At3g52155 (Uncharacterized protein At3g52155, chloroplastic) in Arabidopsis thaliana [Q94BY1]

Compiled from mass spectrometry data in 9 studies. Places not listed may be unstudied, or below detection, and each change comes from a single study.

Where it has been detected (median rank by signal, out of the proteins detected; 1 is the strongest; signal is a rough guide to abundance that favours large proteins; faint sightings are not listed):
- seedling [#2400 of 6100 (3 studies, 2000 to 2900)]
- leaf [#1900 of 3300 (2 studies, 1700 to 2100)]
- whole plant [#3500 of 8500 (2 studies, 3100 to 3900)]
- rosette [#3200 of 4600 (2 studies, 2600 to 3700)]

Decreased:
- seedlings of Arabidopsis thaliana Col-0 | 150 mM NaCl for 2 days vs untreated, in Col-0 | 2.4x (n=3)
- Arabidopsis thaliana Col-0 plants | nitrogen starvation vs control with nitrogen | 1.9x (n=4)
- Arabidopsis thaliana plants | carbon starvation vs control with carbon, in atg5 knockout | 1.7x (n=4)
- Arabidopsis thaliana plants | nitrogen starvation vs control with nitrogen, in atg5 knockout | 3x (n=4)
- Arabidopsis thaliana plants | carbon starvation vs control with carbon, in atg7 knockout | 1.6x (n=4); this study has 2 more such comparisons